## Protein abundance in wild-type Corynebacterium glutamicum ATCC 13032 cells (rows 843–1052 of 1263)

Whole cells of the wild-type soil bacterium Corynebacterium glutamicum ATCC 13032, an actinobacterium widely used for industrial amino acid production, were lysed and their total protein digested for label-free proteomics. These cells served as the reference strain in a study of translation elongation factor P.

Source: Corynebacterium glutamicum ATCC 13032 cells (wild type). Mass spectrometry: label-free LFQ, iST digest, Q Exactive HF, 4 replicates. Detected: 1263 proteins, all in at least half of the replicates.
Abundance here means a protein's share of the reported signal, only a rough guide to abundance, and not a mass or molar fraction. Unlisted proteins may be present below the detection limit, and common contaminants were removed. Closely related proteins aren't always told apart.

| Rank | Gene name | Protein id | Protein | Share (ppm) |
| --- | --- | --- | --- | --- |
| 843 | Cgl1948 | Q8NP68 | Hypothetical membrane protein | 50 |
| 844 | Cgl1189 | Q8NR68 | Anaerobic dehydrogenases, typically selenocysteine-containing | 49 |
| 845 | Cgl1099 | Q8NRF0 | ABC-type dipeptide/oligopeptide/nickel transport systems, periplasmic components | 49 |
| 846 | xseB | Q8NRM4 | Exodeoxyribonuclease 7 small subunit | 48 |
| 847 | Cgl0612 | Q8NSQ6 | Two-component system, response regulators consisting of a CheY-like receiver domain and a HTH DNA-binding domain | 48 |
| 848 | Cgl2960 | Q8NLI2 | Uncharacterized protein | 48 |
| 849 | Cgl2266 | Q8NND8 | Uncharacterized ACR | 48 |
| 850 | Cgl2083 | Q8NNU8 | Metal-dependent amidase/aminoacylase/carboxypeptidase | 47 |
| 851 | ureB | Q79VJ4 | Urease subunit beta | 47 |
| 852 | Cgl0600 | Q8NSR8 | DNA-directed RNA polymerase specialized sigma subunits, sigma24 homologs | 47 |
| 853 | Cgl3027 | Q8NLB5 | Na+/H+-dicarboxylate symporters | 47 |
| 854 | ureG | Q79VJ1 | Urease accessory protein UreG | 47 |
| 855 | Cgl0589 | Q8NSS9 | Predicted ATPase or kinase | 46 |
| 856 | Cgl2563 | Q8NML0 | Serine acetyltransferase | 46 |
| 857 | Cgl0754 | Q8NSC2 | Two-component system, response regulators consisting of a CheY-like receiver domain and a HTH DNA-binding domain | 46 |
| 858 | argT | Q8NQU2 | Arginine-binding protein ArgT | 46 |
| 859 | Cgl2257 | Q8NNE7 | Phosphatidate phosphatase APP1 catalytic domain-containing protein | 46 |
| 860 | Cgl1020 | Q8NRM8 | DUF4245 domain-containing protein | 46 |
| 861 | Cgl2164 | Q8NNM9 | Cell division protein FtsI/penicillin-binding protein 2 | 46 |
| 862 | Cgl2267 | Q8NND7 | YtxH domain-containing protein | 45 |
| 863 | Cgl1269 | Q8NQZ8 | Low molecular weight protein antigen 6 PH domain-containing protein | 45 |
| 864 | lcpA | Q8NSD6 | Cell wall biosynthesis protein LcpA | 45 |
| 865 | whiA | Q8NQ58 | Probable cell division protein WhiA | 45 |
| 866 | Cgl0816 | Q8NS63 | DNA or RNA helicases of superfamily II | 45 |
| 867 | Cgl0209 | Q8NTU3 | Molybdopterin converting factor, large subunit | 45 |
| 868 | Cgl0119 | Q8NU30 | Predicted hydrolases of the HAD superfamily | 45 |
| 869 | argB | Q59281 | Acetylglutamate kinase | 45 |
| 870 | Cgl2741 | Q8NM39 | Exonuclease III | 44 |
| 871 | Cgl2171 | Q8NNM2 | Methylenetetrahydrofolate reductase | 44 |
| 872 | Cgl1188 | Q8NR69 | Nitrate reductase beta chain | 44 |
| 873 | Cgl2606 | Q8NMG9 | Two-component system, sensory transduction histidine kinases | 44 |
| 874 | Cgl1442 | Q8NQJ2 | Predicted transcriptional regulators | 44 |
| 875 | Cgl3069 | Q8NL80 | Restriction enzymes type I helicase subunits and related helicases | 44 |
| 876 | Cgl2853 | Q8NLT4 | Universal stress protein UspA and related nucleotide-binding proteins | 44 |
| 877 | Cgl2108 | Q8NNS9 | SAM-dependent methyltransferases | 43 |
| 878 | Cgl0202 | Q8NTV0 | Selenocysteine lyase | 43 |
| 879 | Cgl1153 | Q8NR99 | NTP pyrophosphohydrolases including oxidative damage repair enzymes | 43 |
| 880 | Cgl1425 | Q8NQK9 | Segregation and condensation protein B | 43 |
| 881 | Cgl2379 | Q8NN34 | Cytokinin riboside 5-monophosphate phosphoribohydrolase | 42 |
| 882 | Cgl0853 | Q8NS29 | Chorismate mutase | 42 |
| 883 | ureA | Q9RHM6 | Urease subunit gamma | 42 |
| 884 | Cgl2711 | Q8NM68 | Transcriptional regulators | 42 |
| 885 | Cgl0971 | Q8NRS4 | Uncharacterized protein | 41 |
| 886 | Cgl3085 | Q8NL64 | tRNA nucleotidyltransferase/poly(A) polymerase | 41 |
| 887 | Cgl0446 | Q8NT64 | Uncharacterized protein | 41 |
| 888 | Cgl0191 | Q8NTW1 | Uncharacterized protein | 41 |
| 889 | Cgl2450 | Q8NMW4 | Uncharacterized protein | 41 |
| 890 | Cgl2866 | Q8NLS2 | NYN domain-containing protein | 41 |
| 891 | Cgl2441 | Q8NMX2 | PLP-dependent aminotransferases | 41 |
| 892 | Cgl0163 | Q8NTY8 | Xylose isomerase-like TIM barrel domain-containing protein | 41 |
| 893 | Cgl2774 | Q8NM10 | Uncharacterized protein | 41 |
| 894 | Cgl1572 | Q8NQ67 | NADPH:quinone reductase and related Zn-dependent oxidoreductases | 41 |
| 895 | Cgl1648 | Q8NQ06 | Zn-dependent hydrolases, including glyoxylases | 40 |
| 896 | Cgl0628 | Q8NSP0 | Bacterial lipocalin | 40 |
| 897 | Cgl1476 | Q8NQF9 | Lipid/polyisoprenoid-binding YceI-like domain-containing protein | 40 |
| 898 | Cgl0184 | Q8NTW8 | Glutamine 2-oxoglutarate aminotransferase large subunit | 40 |
| 899 | Cgl2816 | Q8NLX0 | 3-phosphoadenosine 5-phosphosulfate sulfotransferase (PAPS reductase)/FAD synthetase and related enzymes | 39 |
| 900 | Cgl2980 | Q8NLG2 | Replicative DNA helicase | 39 |
| 901 | Cgl2718 | Q8NM62 | Double-GTPase 2 domain-containing protein | 39 |
| 902 | Cgl0590 | Q8NSS8 | Uncharacterized transporter Cgl0590/cg0683 | 39 |
| 903 | lppS | Q8NMT9 | Putative L,D-transpeptidase LppS | 39 |
| 904 | pyrB | Q8NQ38 | Aspartate carbamoyltransferase catalytic subunit | 38 |
| 905 | alr | Q8RSU9 | Alanine racemase | 38 |
| 906 | Cgl1983 | Q8NP42 | Exopolyphosphatase-related proteins | 38 |
| 907 | Cgl2350 | Q8NN59 | Phosphoglycerate mutase/fructose-2,6-bisphosphatase | 38 |
| 908 | Cgl1533 | Q8NQA5 | Membrane protease subunits, stomatin/prohibitin homologs | 38 |
| 909 | Cgl0046 | Q8NU93 | FHA-domain-containing proteins | 38 |
| 910 | metXA | O68640 | Homoserine O-acetyltransferase | 38 |
| 911 | Cgl0989 | Q8NRQ6 | Uncharacterized protein | 38 |
| 912 | Cgl2745 | Q8NM35 | Predicted epimerase, PhzC/PhzF homolog | 38 |
| 913 | Cgl2134 | Q8NNQ4 | Dehydrogenases with different specificities (Related to short-chain alcohol dehydrogenases) | 38 |
| 914 | aftA | Q8NTW4 | Galactan 5-O-arabinofuranosyltransferase | 38 |
| 915 | Cgl2995 | Q8NLE7 | Membrane-fusion protein | 38 |
| 916 | Cgl1545 | Q8NQ93 | UPF0210 protein Cgl1545/cg1743 | 37 |
| 917 | Cgl0197 | Q8NTV5 | Uncharacterized BCR | 37 |
| 918 | Cgl0630 | Q8NSN8 | Deoxyribodipyrimidine photolyase | 37 |
| 919 | Cgl1412 | Q8NQM2 | Predicted rRNA methylases | 37 |
| 920 | Cgl1909 | Q8NPA5 | Archaeal fructose-1,6-bisphosphatase and related enzymes of inositol monophosphatase family | 36 |
| 921 | glpK | Q8NLP9 | Glycerol kinase | 36 |
| 922 | Cgl0889 | Q8NRZ7 | Glycosidases | 36 |
| 923 | gpsA | Q8NQV3 | Glycerol-3-phosphate dehydrogenase [NAD(P)+] | 36 |
| 924 | uppS2 | Q8NNC1 | Isoprenyl transferase 2 | 36 |
| 925 | Cgl0864 | H7C7K3 | DUF294 domain-containing protein | 36 |
| 926 | Cgl3084 | Q8NL65 | UPF0301 protein Cgl3084/cg3414 | 35 |
| 927 | Cgl1831 | Q8NPI1 | Uncharacterized protein | 35 |
| 928 | aroE | Q9X5C9 | Quinate/shikimate dehydrogenase (NAD(+)) | 35 |
| 929 | Cgl3088 | Q8NL61 | Uncharacterized membrane protein, putative virulence factor | 34 |
| 930 | Cgl0987 | Q8NRQ8 | DUF4307 domain-containing protein | 34 |
| 931 | Cgl1687 | Q8NPX4 | ABC-type transporter, ATPase component | 34 |
| 932 | Cgl2624 | Q8NMF3 | Trehalose-6-phosphate synthase | 34 |
| 933 | Cgl1227 | Q8NR37 | ABC-type transporter, ATPase component | 34 |
| 934 | rsmI | Q8NRZ5 | Ribosomal RNA small subunit methyltransferase I | 34 |
| 935 | Cgl1646 | Q8NQ08 | Glycerol-3-phosphate dehydrogenase | 34 |
| 936 | Cgl0771 | Q8NSA8 | Superfamily II DNA and RNA helicases | 34 |
| 937 | trpD | P06559 | Anthranilate phosphoribosyltransferase | 34 |
| 938 | Cgl2595 | Q8NMH8 | Na+/H+-dicarboxylate symporters | 34 |
| 939 | Cgl1819 | Q8NPJ3 | Uncharacterized protein | 34 |
| 940 | Cgl0201 | Q8NTV1 | ABC-type transporter, permease components | 33 |
| 941 | Cgl2118 | Q8NNR9 | Maltooligosyl trehalose synthase | 33 |
| 942 | Cgl2857 | Q8NLS9 | Hypothetical membrane protein | 33 |
| 943 | Cgl0883 | Q8NS03 | Molybdopterin biosynthesis enzyme | 33 |
| 944 | Cgl1090 | Q8NRF9 | DUF2218 domain-containing protein | 33 |
| 945 | Cgl1135 | Q8NRB7 | Uncharacterized protein | 32 |
| 946 | Cgl0203 | Q8NTU9 | NADPH:quinone reductase and related Zn-dependent oxidoreductases | 32 |
| 947 | Cgl1057 | Q8NRJ1 | Mg-chelatase subunit ChlI | 32 |
| 948 | mnmA | Q8NR24 | tRNA-specific 2-thiouridylase MnmA | 32 |
| 949 | Cgl0332 | Q8NTH5 | Glucose-1-phosphate thymidylyltransferase | 32 |
| 950 | Cgl0112 | Q8NU35 | Sugar (Pentulose and hexulose) kinases | 32 |
| 951 | Cgl0368 | Q8NTD9 | Cys-tRNA(Pro)/Cys-tRNA(Cys) deacylase | 32 |
| 952 | Cgl0936 | Q8NRV5 | Dioxygenases related to 2-nitropropane dioxygenase | 32 |
| 953 | Cgl1593 | Q8NQ54 | Hypothetical membrane protein | 32 |
| 954 | Cgl1325 | Q8NQU8 | Predicted kinase related to dihydroxyacetone kinase | 32 |
| 955 | Cgl0874 | H7C6D1 | Two-component system, response regulators consisting of a CheY-like receiver domain and a HTH DNA-binding domain | 32 |
| 956 | Cgl2226 | Q8NNH6 | Uncharacterized protein Cgl2226/cg2444 | 32 |
| 957 | xseA | Q8NRM3 | Exodeoxyribonuclease 7 large subunit | 31 |
| 958 | Cgl2392 | Q8NN21 | Acetyl-CoA acetyltransferases | 31 |
| 959 | Cgl1678 | Q8NPY3 | Histone acetyltransferase HPA2 and related acetyltransferases | 31 |
| 960 | Cgl1418 | Q8NQL6 | NTP pyrophosphohydrolases including oxidative damage repair enzymes | 31 |
| 961 | Cgl1916 | Q8NP99 | DUF3039 domain-containing protein | 31 |
| 962 | Cgl0061 | Q8NU78 | Mg2+ and Co2+ transporters | 30 |
| 963 | Cgl2898 | Q8NLP1 | Phosphoglycerate mutase/fructose-2,6-bisphosphatase | 30 |
| 964 | Cgl0592 | Q8NSS6 | Inactive homologs of metal-dependent proteases, putative molecular chaperones | 30 |
| 965 | Cgl1108 | Q79VH2 | Tetrahydrodipicolinate N-succinyltransferase | 30 |
| 966 | Cgl2873 | Q8NLR5 | Carboxylesterase Culp6 homolog | 30 |
| 967 | dgt | Q8NND1 | Deoxyguanosinetriphosphate triphosphohydrolase-like protein | 29 |
| 968 | Cgl1917 | Q8NP97 | Predicted rRNA or tRNA methylase | 29 |
| 969 | Cgl2571 | Q8NMK2 | Phosphate-specific transport system accessory protein PhoU | 29 |
| 970 | Cgl1995 | Q8NP30 | UPF0246 protein Cgl1995/cg2186 | 29 |
| 971 | Cgl0678 | Q8NSJ3 | tRNA-processing ribonuclease BN | 29 |
| 972 | Cgl2629 | Q8NME8 | ABC-type transporter, ATPase component | 29 |
| 973 | Cgl1538 | Q8NQA0 | Cell wall-associated hydrolases (Invasion-associated proteins) | 29 |
| 974 | Cgl0602 | Q8NSR6 | DUF5319 domain-containing protein | 29 |
| 975 | Cgl2910 | Q8NLN1 | Pyruvate kinase | 29 |
| 976 | Cgl1232 | Q8NR32 | Cysteine sulfinate desulfinase/cysteine desulfurase and related enzymes | 29 |
| 977 | Cgl2516 | Q8NMQ0 | SCP domain-containing protein | 29 |
| 978 | Cgl1535 | Q8NQA3 | DUF3097 domain-containing protein | 29 |
| 979 | Cgl2472 | Q8NMU2 | Short-chain dehydrogenases of various substrate specificities | 28 |
| 980 | Cgl3097 | Q8NL52 | Preprotein translocase subunit YidC | 28 |
| 981 | Cgl2896 | Q8NLP3 | Metallopeptidase family protein | 28 |
| 982 | Cgl2894 | Q8NLP5 | Transcriptional regulators | 28 |
| 983 | Cgl1670 | Q8NPZ1 | Diadenosine tetraphosphate (Ap4A) hydrolase and other HIT family hydrolases | 28 |
| 984 | Cgl0534 | Q8NSY1 | Hypothetical membrane protein | 28 |
| 985 | Cgl2722 | Q8NM58 | Uncharacterized protein | 27 |
| 986 | cobB | Q8NSM4 | NAD-dependent protein deacylase | 27 |
| 987 | Cgl2286 | Q8NNB8 | Uncharacterized CBS domain-containing proteins | 27 |
| 988 | disA | Q8NMB2 | DNA integrity scanning protein DisA | 27 |
| 989 | hflX | Q8NP76 | GTPase HflX | 27 |
| 990 | Cgl0532 | Q8NSY3 | ABC-type transporter, duplicated ATPase component | 27 |
| 991 | Cgl1241 | Q8NR23 | Methionine synthase | 27 |
| 992 | Cgl1604 | Q8NQ44 | Phosphopantothenoylcysteine synthetase/decarboxylase | 27 |
| 993 | tsaD | Q8NSS4 | tRNA N6-adenosine threonylcarbamoyltransferase | 27 |
| 994 | pafA | Q8NQE1 | Pup--protein ligase | 27 |
| 995 | argU | Q8NQU3 | Arginine transport system permease protein ArgU | 27 |
| 996 | Cgl0921 | Q8NRX0 | Uncharacterized protein | 27 |
| 997 | Cgl0335 | Q8NTH2 | Nitroreductase | 26 |
| 998 | def2 | Q8NM41 | Peptide deformylase 2 | 26 |
| 999 | smpB | Q8NS75 | SsrA-binding protein | 26 |
| 1000 | pth1 | Q8NRV6 | Peptidyl-tRNA hydrolase 2 | 26 |
| 1001 | Cgl2614 | Q8NMG1 | Hypothetical membrane protein | 26 |
| 1002 | pyrR | P59011 | Bifunctional protein PyrR | 26 |
| 1003 | menC | Q8NT44 | o-succinylbenzoate synthase | 26 |
| 1004 | Cgl0803 | Q8NS76 | Cell division protein FtsX | 26 |
| 1005 | Cgl0802 | Q8NS77 | Predicted ATPase involved in cell division | 26 |
| 1006 | deoC | Q8NTC4 | Deoxyribose-phosphate aldolase | 26 |
| 1007 | Cgl2292 | Q8NNB2 | Coproporphyrinogen III oxidase and related FeS oxidoreductases | 26 |
| 1008 | Cgl1527 | Q8NQB1 | Histone acetyltransferase HPA2 and related acetyltransferases | 26 |
| 1009 | trpG | P06558 | Anthranilate synthase component 2 | 25 |
| 1010 | Cgl3000 | Q8NLE2 | Formamidopyrimidine-DNA glycosylase | 25 |
| 1011 | iolG | Q8NTY7 | Inositol 2-dehydrogenase | 25 |
| 1012 | Cgl2259 | Q8NNE5 | Beta-lactamase class C and other penicillin binding proteins | 25 |
| 1013 | Cgl3011 | Q8NLD1 | Dihydrolipoamide dehydrogenase/glutathione oxidoreductase and related enzymes | 25 |
| 1014 | Cgl2567 | Q8NMK6 | Predicted dithiol-disulfide isomerase involved in polyketide biosynthesis | 25 |
| 1015 | Cgl1113 | Q8NRD9 | Cell division protein DivIVA | 25 |
| 1016 | Cgl0777 | Q8NSA2 | Kef-type K+ transport systems, predicted NAD-binding component | 25 |
| 1017 | Cgl0285 | Q8NTM1 | Transcriptional regulators | 24 |
| 1018 | Cgl0339 | Q8NTG8 | Aminopeptidase N | 24 |
| 1019 | proB | P0C1E2 | Glutamate 5-kinase | 24 |
| 1020 | Cgl2989 | Q8NLF3 | UspA domain-containing protein | 24 |
| 1021 | Cgl2580 | Q8NMJ3 | Branched-chain amino acid aminotransferase/4-amino-4-deoxychorismate lyase | 24 |
| 1022 | Cgl0043 | Q8NU96 | Cell division protein FtsI/penicillin-binding protein 2 | 24 |
| 1023 | Cgl0734 | Q8NSE2 | Uncharacterized ACR | 24 |
| 1024 | Cgl1261 | H7C7J7 | Predicted oxidoreductases (Related to aryl-alcohol dehydrogenases) | 24 |
| 1025 | larC | Q8NMU4 | Pyridinium-3,5-bisthiocarboxylic acid mononucleotide nickel insertion protein | 24 |
| 1026 | Cgl1096 | Q8NRF3 | DUF402 domain-containing protein | 23 |
| 1027 | Cgl1266 | Q8NR01 | Hypothetical membrane protein | 23 |
| 1028 | Cgl3046 | Q8NLA2 | Predicted nucleoside-diphosphate-sugar epimerases | 23 |
| 1029 | theD | Q8NQH1 | Thiamine biosynthesis multifunctional protein ThiED | 23 |
| 1030 | groEL1 | Q8NSS0 | Chaperonin GroEL 1 | 23 |
| 1031 | Cgl1449 | Q8NQI5 | Uncharacterized CBS domain-containing proteins | 23 |
| 1032 | Cgl1014 | Q8NRN4 | Predicted flavoprotein | 23 |
| 1033 | smc | Q8NNW5 | Chromosome partition protein Smc | 23 |
| 1034 | Cgl3028 | Q8NLB4 | Hypothetical membrane protein | 23 |
| 1035 | Cgl2445 | Q8NMW8 | Transcriptional regulator | 22 |
| 1036 | Cgl0680 | Q8NSJ1 | D-alanyl-D-alanine carboxypeptidase | 22 |
| 1037 | Cgl0185 | Q8NTW7 | Glutamine 2-oxoglutarate aminotransferase small subunit | 22 |
| 1038 | Cgl2241 | Q8NNG3 | SURF1-like protein | 22 |
| 1039 | Cgl1967 | Q8NP54 | Membrane protein TerC, possibly involved in tellurium resistance | 22 |
| 1040 | Cgl2835 | Q8NLV1 | Inosine-uridine nucleoside N-ribohydrolase | 22 |
| 1041 | ureE | Q9RHM3 | Urease accessory protein UreE | 22 |
| 1042 | pyrF | Q8NQ40 | Orotidine 5'-phosphate decarboxylase | 22 |
| 1043 | Cgl0099 | Q8NU48 | NAD-dependent aldehyde dehydrogenases | 21 |
| 1044 | nadK | Q8NQM1 | NAD kinase | 21 |
| 1045 | Cgl1542 | Q8NQ96 | GMP synthase-Glutamine amidotransferase domain | 21 |
| 1046 | Cgl0447 | Q8NT63 | Hypothetical membrane protein | 21 |
| 1047 | Cgl0214 | Q8NTT8 | ABC-type transporter, periplasmic component | 21 |
| 1048 | Cgl0663 | Q8NSK7 | Hypothetical membrane protein | 21 |
| 1049 | Cgl1125 | Q8NRC7 | Mg/Co/Ni transporter MgtE (Contains CBS domain) | 21 |
| 1050 | Cgl0231 | Q8NTS1 | Predicted drug exporters of the RND superfamily | 21 |
| 1051 | Cgl2652 | Q8NMC6 | ABC-type transporter, periplasmic component | 21 |
| 1052 | Cgl2175 | Q8NNL8 | Serine/threonine protein kinases | 21 |